# Drosophila melanogaster Dmel\CG9394 (RH02475p) [Q9W2L6]

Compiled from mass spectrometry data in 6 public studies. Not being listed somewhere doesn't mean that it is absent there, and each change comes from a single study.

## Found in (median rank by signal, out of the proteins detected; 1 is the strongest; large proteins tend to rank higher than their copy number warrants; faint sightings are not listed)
* head; #500 of 5100 (2 studies, 270 to 720)
* whole body; #1400 of 4300 (2 studies, 530 to 2300)
* larva; #1900 of 5000 (1 study)

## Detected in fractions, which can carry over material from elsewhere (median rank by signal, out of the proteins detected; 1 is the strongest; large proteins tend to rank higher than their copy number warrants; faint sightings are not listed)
* brain, mitochondria; #180 of 2000 (1 study)

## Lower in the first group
* dissected guts of adult male Drosophila melanogaster | P. entomophila infection (6 h) vs uninfected | 3.1x (n=5)
* dissected guts of adult male Drosophila melanogaster | P. entomophila infection (16 h) vs uninfected | quantified only in male uninfected (n=5)
* dissected guts of adult female Drosophila melanogaster | P. entomophila infection (16 h) vs uninfected | quantified only in female uninfected (n=5)